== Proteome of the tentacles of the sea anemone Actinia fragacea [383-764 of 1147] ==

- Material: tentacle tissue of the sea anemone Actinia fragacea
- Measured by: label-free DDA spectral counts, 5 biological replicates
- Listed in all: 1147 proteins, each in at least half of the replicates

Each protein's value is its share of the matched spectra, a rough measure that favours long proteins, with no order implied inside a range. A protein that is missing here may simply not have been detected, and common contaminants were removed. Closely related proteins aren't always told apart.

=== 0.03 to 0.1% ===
Symbol	Description
LOC116286305	Prefoldin subunit 3
LOC116286317	Uncharacterized protein LOC116286317
LOC116286766	Unconventional myosin-XVIIIa-like
LOC116286849	dCMP deaminase
LOC116286863	Sarcoplasmic reticulum histidine-rich calcium-binding protein-like
LOC116286949	dCMP deaminase
LOC116286964	Cleavage stimulation factor subunit 2-like
LOC116286995	Peptidyl-prolyl cis-trans isomerase
LOC116287348	High mobility group protein B1-like isoform X1
LOC116287356	N-acetylglucosamine-6-sulfatase-like
LOC116287466	Uncharacterized protein LOC116287466
LOC116287609	Uncharacterized protein LOC116287609
LOC116287767	Uncharacterized protein LOC116287767 isoform X1
LOC116287949	receptor protein-tyrosine kinase
LOC116288088	Cysteine and glycine-rich protein 2-like
LOC116288363	Uncharacterized protein LOC116288363
LOC116288406	Small nuclear ribonucleoprotein Sm D2
LOC116288607	Uncharacterized protein LOC116288607
LOC116288847	L-dopachrome isomerase
LOC116289090	Prefoldin subunit 5-like isoform X1
LOC116289328	Late endosomal/lysosomal adaptor and MAPK and MTOR activator 5
LOC116289412	U6 snRNA-associated Sm-like protein LSm3
LOC116289450	Nascent polypeptide-associated complex subunit alpha, muscle-specific form-like isoform X1
LOC116289666	Beta-ureidopropionase
LOC116289815	Glucose-6-phosphate isomerase
LOC116289900	Uncharacterized protein LOC116289900
LOC116289952	Glutathione reductase
LOC116289962	MORN repeat-containing protein 4-like
LOC116290039	Uncharacterized protein LOC116290039
LOC116290055	Uncharacterized protein LOC116290055
LOC116290246	Transgelin-3-like
LOC116290375	Large ribosomal subunit protein P2
LOC116290685	40S ribosomal protein S4
LOC116290776	Uncharacterized protein LOC116290776
LOC116290783	threonine--tRNA ligase
LOC116290839	FK506-binding protein 5-like
LOC116290889	Major vault protein
LOC116290900	Xylose isomerase
LOC116290934	Protein FAM151A-like
LOC116290964	Dehydrogenase/reductase SDR family member 6
LOC116291007	CD59 glycoprotein-like
LOC116291087	Ribokinase
LOC116291125	Radixin-like
LOC116291172	Small ribosomal subunit protein uS5
LOC116291191	Inactive rhomboid protein 1-like isoform X1
LOC116291270	Transforming acidic coiled-coil-containing protein 3-like
LOC116291310	Intersectin-1-like isoform X1
LOC116291430	Protein LZIC-like
LOC116291558	Calmodulin-like protein 12
LOC116291596	60S ribosomal protein L36
LOC116291639	FERM, ARHGEF and pleckstrin domain-containing protein 1-like
LOC116291686	Lysosome-associated membrane glycoprotein 5
LOC116291778	Protein CDV3 homolog
LOC116291854	Coadhesin-like
LOC116291868	La-related protein 1B-like
LOC116291872	Caltractin
LOC116291922	Large ribosomal subunit protein eL6
LOC116292054	Cathepsin L1-like
LOC116292139	Large ribosomal subunit protein uL5
LOC116292149	Proteasomal ubiquitin receptor ADRM1-A-like isoform X1
LOC116292347	Neurofilament heavy polypeptide-like
LOC116292475	Vesicle-associated membrane protein-associated protein B-like
LOC116293035	Kynurenine--oxoglutarate transaminase 3-like
LOC116293217	Splicing factor 3B subunit 1
LOC116293307	Cathepsin B-like
LOC116293718	CSC1-like protein ERD4
LOC116293739	Uncharacterized protein LOC116293739
LOC116293802	Medium-chain specific acyl-CoA dehydrogenase, mitochondrial
LOC116293825	Di-N-acetylchitobiase
LOC116293899	45 kDa calcium-binding protein
LOC116294308	Pyruvate dehydrogenase E1 component subunit alpha
LOC116294454	Citrate synthase
LOC116294531	V-type proton ATPase subunit G
LOC116294612	40S ribosomal protein S6
LOC116294621	Ubiquitin-associated protein 2-like isoform X1
LOC116294631	Large ribosomal subunit protein uL22
LOC116294664	Uncharacterized protein LOC116294664 isoform X1
LOC116294716	Nck-associated protein 1 homolog isoform X2
LOC116294800	Splicing factor 3A subunit 1
LOC116294813	Melanotransferrin-like
LOC116294908	Uncharacterized protein LOC116294908
LOC116294964	Large ribosomal subunit protein uL29
LOC116294998	Tubulin alpha-3 chain-like
LOC116295041	KappaPI-actitoxin-Avd3e-like
LOC116295133	Uncharacterized protein LOC116295133
LOC116295369	Myelin transcription factor 1-like protein
LOC116295370	Aminopeptidase
LOC116295559	Hemicentin-1-like
LOC116295635	40S ribosomal protein S26
LOC116295739	Huntingtin-interacting protein K-like
LOC116295784	MAGUK p55 subfamily member 6-like isoform X1
LOC116295815	Antho-RFamide neuropeptides type 2-like isoform X1
LOC116295831	Pre-mRNA-splicing regulator WTAP-like
LOC116295842	N-acetylgalactosamine kinase-like
LOC116295844	Reticulocalbin-3
LOC116295882	Proteasome subunit alpha type
LOC116295914	40S ribosomal protein S12
LOC116295943	Betaine--homocysteine S-methyltransferase 1-like
LOC116295973	ATP synthase-coupling factor 6, mitochondrial-like
LOC116295976	alpha-L-fucosidase
LOC116296138	Uncharacterized protein LOC116296138
LOC116296187	Proteasome subunit beta
LOC116296372	40S ribosomal protein S7
LOC116296390	Scaffold attachment factor B1-like isoform X1
LOC116296427	Proteasome subunit beta
LOC116296428	Beta-galactosidase
LOC116296580	Stress-70 protein, mitochondrial-like
LOC116296661	Uncharacterized protein LOC116296661
LOC116296688	Uncharacterized protein LOC116296688
LOC116296801	Endophilin-A3-like
LOC116296816	Xaa-Pro aminopeptidase 1-like isoform X1
LOC116296922	Delta-aminolevulinic acid dehydratase
LOC116297087	Electron transfer flavoprotein subunit alpha
LOC116297229	Metabotropic glutamate receptor 8-like
LOC116297251	Large ribosomal subunit protein uL30
LOC116297465	Protein PRRC1-like
LOC116297570	Grainyhead-like protein 2 homolog isoform X1
LOC116297631	Cysteine-rich protein 2-like
LOC116297636	S-phase kinase-associated protein 1
LOC116297861	Cytochrome c oxidase subunit 4 isoform 1, mitochondrial-like
LOC116298102	Ribosomal protein
LOC116298139	heme oxygenase (biliverdin-producing)
LOC116298165	ATP synthase F1 subunit epsilon
LOC116298215	60S ribosomal protein L7a
LOC116298273	Cdc42-interacting protein 4 homolog
LOC116298313	Progranulin-like
LOC116298382	Small ribosomal subunit protein uS17
LOC116298401	Xanthine dehydrogenase/oxidase-like
LOC116298437	ADP-ribosylation factor-binding protein GGA2-like
LOC116298467	Isochorismatase domain-containing protein 1-like
LOC116298613	Uricase
LOC116298646	cathepsin X
LOC116298718	Coadhesin-like
LOC116298724	Uncharacterized protein LOC116298724
LOC116298748	Scavenger receptor cysteine-rich type 1 protein M130-like
LOC116298753	Tauropine dehydrogenase-like
LOC116298756	Ras-related protein Rab-2
LOC116298807	protein disulfide-isomerase
LOC116298880	Small ribosomal subunit protein uS4
LOC116298900	Uncharacterized protein LOC116298900
LOC116298913	28 kDa heat- and acid-stable phosphoprotein-like
LOC116298930	40S ribosomal protein S27
LOC116299023	Trichohyalin-like isoform X1
LOC116299051	Deleted in malignant brain tumors 1 protein-like
LOC116299072	Heat shock factor-binding protein 1
LOC116299325	Protein enabled homolog isoform X1
LOC116299349	RNA-binding protein lark-like isoform X1
LOC116299369	Costars family protein v1g158749-like
LOC116299393	Serine/threonine-protein phosphatase
LOC116299518	THO complex subunit 4-like
LOC116299572	Proteasome subunit alpha type
LOC116299574	Collagen alpha-1(I) chain-like isoform X1
LOC116299584	Mammalian ependymin-related protein 1-like
LOC116299631	Polcalcin Jun o 2-like
LOC116299674	Complement C1q subcomponent subunit B-like isoform X1
LOC116299675	Collagen alpha-1(XV) chain-like
LOC116299776	Fibropellin-1-like
LOC116299976	Protein disulfide-isomerase
LOC116300132	Uncharacterized protein ZK643.6-like
LOC116300249	Gelsolin-like protein 1
LOC116300284	Large ribosomal subunit protein uL6
LOC116300404	alanine transaminase
LOC116300431	Deleted in malignant brain tumors 1 protein-like isoform X1
LOC116300544	Proteasome subunit alpha type
LOC116300604	Glycine cleavage system H protein
LOC116300606	Dipeptidase
LOC116300735	Uncharacterized protein LOC116300735
LOC116300781	Large ribosomal subunit protein uL2
LOC116300812	Ankyrin repeat domain-containing protein 36B-like
LOC116301113	Alanine--glyoxylate aminotransferase
LOC116301142	14-3-3-like protein 2
LOC116301202	Uncharacterized protein LOC116301202
LOC116301515	Eukaryotic translation initiation factor 3 subunit J
LOC116301660	Rab GDP dissociation inhibitor
LOC116301669	60S ribosomal protein L18a
LOC116301743	ZP domain-containing protein-like
LOC116301760	Large ribosomal subunit protein eL22
LOC116302212	Protein CASC4-like isoform X1
LOC116302216	Glutamate dehydrogenase
LOC116302441	Charged multivesicular body protein 5
LOC116302490	Uncharacterized protein LOC116302490 isoform X2
LOC116302651	Y-box-binding protein 1-like
LOC116302796	Caprin-1-like
LOC116302886	40S ribosomal protein S24
LOC116303144	40S ribosomal protein S25
LOC116303169	Radixin-like
LOC116303172	SH3 domain-binding glutamic acid-rich-like protein 3
LOC116303199	Uncharacterized protein LOC116303199
LOC116303416	40S ribosomal protein S15a-like
LOC116303457	Ornithine aminotransferase
LOC116303512	Adhesion G protein-coupled receptor B2-like isoform X1
LOC116303605	Large ribosomal subunit protein eL24
LOC116303639	Isocitrate dehydrogenase
LOC116303643	Small ribosomal subunit protein eS17
LOC116303662	Aminopeptidase
LOC116303721	Protein phosphatase 1 regulatory subunit 12B-like
LOC116303745	Syntenin-1-like
LOC116303794	Neuroblast differentiation-associated protein AHNAK-like
LOC116303830	Dihydrolipoyllysine-residue succinyltransferase component of 2-oxoglutarate dehydrogenase complex, mitochondrial
LOC116303935	S-adenosylmethionine synthase
LOC116303950	Homogentisate 1,2-dioxygenase
LOC116303960	Uncharacterized protein LOC116303960
LOC116303982	Uncharacterized protein LOC116303982
LOC116304002	GMP reductase
LOC116304055	von Willebrand factor D and EGF domain-containing protein-like
LOC116304173	Mechanosensory protein 2-like
LOC116304332	ATP-dependent (S)-NAD(P)H-hydrate dehydratase
LOC116304369	Uncharacterized protein LOC116304369
LOC116304415	Uncharacterized protein LOC116304415
LOC116304420	Transcription initiation factor TFIID subunit 7-like
LOC116304537	Adrenodoxin-like
LOC116304569	Basic proline-rich protein-like
LOC116304635	dihydroxy-acid dehydratase
LOC116304706	guanylate cyclase
LOC116304740	Alpha-N-acetylglucosaminidase
LOC116304789	Glutathione hydrolase 1 proenzyme-like
LOC116304908	60S ribosomal protein L18-like
LOC116304926	Endophilin-B1-like isoform X1
LOC116305190	NPC intracellular cholesterol transporter 2-like
LOC116305206	Sorcin-like isoform X1
LOC116305411	Translocon-associated protein subunit alpha
LOC116305455	transketolase
LOC116305465	Ras-like GTP-binding protein RHO
LOC116305603	Echinoderm microtubule-associated protein-like 6
LOC116305734	Paxillin-like isoform X1
LOC116305772	Uncharacterized protein LOC116305772
LOC116305783	Metalloendopeptidase
LOC116305917	U6 snRNA-associated Sm-like protein LSm8
LOC116306028	Scavenger receptor cysteine-rich type 1 protein M130-like
LOC116306084	Myosin-2 essential light chain-like
LOC116306100	Lamin-A-like isoform X1
LOC116306328	Uncharacterized protein LOC116306328
LOC116306389	2-amino-3-ketobutyrate coenzyme A ligase, mitochondrial
LOC116306472	Uncharacterized protein LOC116306472 isoform X1
LOC116306822	Small ribosomal subunit protein uS9
LOC116306884	Histone H2A
LOC116306921	40S ribosomal protein S10-like
LOC116307006	4-hydroxy-2-oxoglutarate aldolase, mitochondrial
LOC116307079	Ectonucleoside triphosphate diphosphohydrolase 1-like
LOC116307094	Glucosamine-6-phosphate isomerase
LOC116307168	3-ketoacyl-CoA thiolase, mitochondrial-like
LOC116307204	Uncharacterized protein LOC116307204 isoform X1
LOC116307496	Receptor expression-enhancing protein
LOC116307528	N-acetylneuraminate lyase
LOC116307612	Collagen alpha-1(II) chain-like
LOC116307800	A disintegrin and metalloproteinase with thrombospondin motifs 16-like
LOC116307841	Purple acid phosphatase
LOC116308110	Ribose-phosphate pyrophosphokinase 4-like
LOC116308182	Uncharacterized protein LOC116308182
LOC116308258	Collagen alpha-1(I) chain-like
LOC116308367	Epidermal growth factor receptor substrate 15-like 1 isoform X1
LOC116308487	Serine/threonine-protein phosphatase
LOC116308551	Amine oxidase
LOC116308659	Retinal dehydrogenase 1-like
LOC116308666	40S ribosomal protein S5

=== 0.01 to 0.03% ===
Gene name	Description
A0A515MEM9	DELTA-actitoxin-Afr1e
LOC116286467	14-3-3-like protein 2
LOC116286612	Acid ceramidase
LOC116286641	Cysteine-rich motor neuron 1 protein-like
LOC116286839	Zyxin
LOC116287167	Uncharacterized protein LOC116287167
LOC116287309	60S ribosomal protein L23a-like
LOC116287896	Complement component 1 Q subcomponent-binding protein, mitochondrial-like
LOC116288178	Ras-related protein Rab-11A
LOC116288204	Endothelin-converting enzyme 1-like
LOC116288248	T-complex protein 1 subunit alpha
LOC116288423	Uncharacterized protein LOC116288423
LOC116288513	Proteasome subunit alpha type
LOC116288564	Prefoldin subunit 1-like
LOC116288581	3-hydroxyisobutyrate dehydrogenase
LOC116288625	Prolyl endopeptidase FAP-like isoform X1
LOC116288778	Ataxin-2 homolog isoform X1
LOC116289775	Enhancer of mRNA-decapping protein 4-like isoform X1
LOC116289948	Eukaryotic translation initiation factor 4 gamma 2
LOC116290062	Disco-interacting protein 2-like
LOC116290129	Ribosomal protein L19
LOC116290550	Uncharacterized protein LOC116290550
LOC116290823	non-specific serine/threonine protein kinase
LOC116291169	THAP domain-containing protein 4-like
LOC116291185	Actin-related protein 2/3 complex subunit
LOC116291519	Large ribosomal subunit protein eL21
LOC116291863	Uncharacterized protein LOC116291863 isoform X1
LOC116292063	Tensin-2-like
LOC116292269	Nucleoplasmin-like protein ANO39 isoform X1
LOC116292407	Pericentriolar material 1 protein-like isoform X1
LOC116292777	Vitelline membrane outer layer protein 1 homolog
LOC116293059	PDZ domain-containing protein GIPC1-like
LOC116293155	Succinate dehydrogenase [ubiquinone] flavoprotein subunit, mitochondrial
LOC116293435	Trichohyalin-like
LOC116293509	Indole-3-acetaldehyde oxidase-like
LOC116293598	Carbonic anhydrase
LOC116293642	Multifunctional protein ADE2-like
LOC116293898	Asparagine--tRNA ligase, cytoplasmic
LOC116294019	Uncharacterized protein LOC116294019
LOC116294132	Toll-interacting protein-like
LOC116294269	Uncharacterized protein LOC116294269
LOC116294569	Glutathione peroxidase
LOC116294644	E1 ubiquitin-activating enzyme
LOC116294718	Syntaxin-7
LOC116294805	Uncharacterized protein LOC116294805
LOC116294882	Barrier-to-autointegration factor-like protein
LOC116295151	Cathepsin L1-like
LOC116295166	Synaptic vesicle membrane protein VAT-1 homolog
LOC116295302	Hemicentin-1-like
LOC116295310	Ferritin
LOC116295501	Ubiquitin-like-conjugating enzyme ATG3
LOC116295567	40S ribosomal protein S19-like
LOC116295677	small monomeric GTPase
LOC116295736	Retinoid-inducible serine carboxypeptidase
LOC116295945	Elongation factor 1-gamma
LOC116296597	PSME3-interacting protein-like isoform X1
LOC116296624	NADH dehydrogenase [ubiquinone] 1 alpha subcomplex subunit 8
LOC116296690	small monomeric GTPase
LOC116296722	Uncharacterized protein LOC116296722
LOC116296726	Uncharacterized protein LOC116296726 isoform X1
LOC116296960	Aldose 1-epimerase
LOC116297513	Thimet oligopeptidase-like
LOC116297612	Ras GTPase-activating protein-binding protein 1-like
LOC116298198	Twinfilin
LOC116298266	Uncharacterized protein LOC116298266
LOC116298394	Uncharacterized protein LOC116298394 isoform X1
LOC116299314	Amyloid beta A4 precursor protein-binding family B member 1-interacting protein-like isoform X1
LOC116299510	Gamma-interferon-inducible lysosomal thiol reductase-like
LOC116299581	Mammalian ependymin-related protein 1-like
LOC116299877	glutamyl aminopeptidase
LOC116300080	Cytoplasmic dynein 1 intermediate chain 2-like
LOC116300096	Ubiquilin
LOC116300267	Neurofilament heavy polypeptide-like isoform X1
LOC116300296	serine--tRNA ligase
LOC116300603	Uncharacterized protein LOC116300603
LOC116300628	E3 ubiquitin-protein ligase
LOC116301086	Lamina-associated polypeptide 2-like isoform X1
LOC116301138	60S ribosomal protein L27
LOC116301179	Collagen alpha chain-like
LOC116301225	Sorting nexin
LOC116301237	Optineurin-like isoform X1
LOC116301406	Succinate-semialdehyde dehydrogenase
LOC116301764	Protein disulfide-isomerase
LOC116302439	Secreted protein PRY1-like
LOC116302489	Angiotensin-converting enzyme
LOC116302693	ATP synthase subunit d, mitochondrial
LOC116302944	Coiled-coil domain-containing protein CG32809-like isoform X1
LOC116303040	Uncharacterized protein LOC116303040
LOC116303098	Plasminogen-like
LOC116303434	Uncharacterized protein LOC116303434 isoform X1
LOC116303504	Collagen alpha-5(IV) chain-like
LOC116303719	Protein phosphatase 1 regulatory subunit 12B
LOC116303734	Heterogeneous nuclear ribonucleoprotein U-like protein 1
LOC116303766	Ras-related protein Rab-14
LOC116304091	Universal stress protein A-like protein
LOC116304095	Universal stress protein A-like protein
LOC116304096	Uncharacterized protein LOC116304096
LOC116304817	dCMP deaminase
LOC116305012	Golgin subfamily B member 1-like isoform X1
LOC116305095	Transmembrane protein 214-A-like
LOC116305119	40S ribosomal protein S8
LOC116305318	c-Myc-binding protein-like
LOC116305500	Uncharacterized protein LOC116305500
LOC116305525	Protein SET-like
LOC116305692	Tetraspanin
LOC116305713	Cathepsin L1-like
LOC116305851	Uncharacterized protein LOC116305851 isoform X1
LOC116306054	TOM1-like protein 2 isoform X1
LOC116306116	Uncharacterized protein LOC116306116
LOC116306419	Calbindin-32-like
LOC116306811	Uncharacterized protein LOC116306811
LOC116306876	Hematopoietic prostaglandin D synthase-like
LOC116307235	Malate synthase
LOC116307467	Hemicentin-2-like
LOC116307558	F-actin-capping protein subunit alpha
LOC116307696	Actin cytoskeleton-regulatory complex protein SLA1-like
LOC116308103	Protein/nucleic acid deglycase DJ-1-like
LOC116308191	Uncharacterized protein LOC116308191
LOC116308411	Riboflavin-binding protein-like
LOC116308478	Chymotrypsin-like elastase family member 2A
LOC116308546	Uncharacterized protein LOC116308546
LOC116308597	Large ribosomal subunit protein uL11
LOC116308623	NSFL1 cofactor p47-like
LOC116308635	Nucleosome assembly protein 1-like 1
LOC116308665	Flotillin-1-like
LOC116308718	Arp2/3 complex 34 kDa subunit
LOC116308794	Protein FAM114A2-like